# Cavia porcellus SPARC (Kazal-like domain-containing protein) [H0W7P5]

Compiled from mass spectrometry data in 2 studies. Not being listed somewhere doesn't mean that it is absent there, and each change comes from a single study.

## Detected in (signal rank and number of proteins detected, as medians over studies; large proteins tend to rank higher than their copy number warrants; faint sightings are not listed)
sclera — rank 380 of 6100 (1 study)
cochlea — rank 540 of 1300 (1 study)
choroid — rank 1300 of 6700 (1 study)
retina — rank 2700 of 6600 (1 study)